**Bordetella pertussis Glutathione-dependent peroxiredoxin (BP2715)**

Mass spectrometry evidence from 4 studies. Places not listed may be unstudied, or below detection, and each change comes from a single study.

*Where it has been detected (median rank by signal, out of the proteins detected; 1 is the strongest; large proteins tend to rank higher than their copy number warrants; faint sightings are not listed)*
- cultured cells [rank 330 of 1500 (4 studies, 170 to 380)]

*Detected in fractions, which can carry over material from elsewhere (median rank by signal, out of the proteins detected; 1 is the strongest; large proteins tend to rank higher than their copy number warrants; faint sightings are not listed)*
- cultured cells, culture medium [rank 170 of 710 (1 study)]

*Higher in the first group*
- iron-depleted vs iron-replete medium, wild type, in Bordetella pertussis Tohama I cultured in Steiner-Scholte medium: 2.2× (n=4)
- iron-depleted vs iron-replete medium, hfq mutant, in Bordetella pertussis Tohama I cultured in Steiner-Scholte medium: 1.7× (n=4)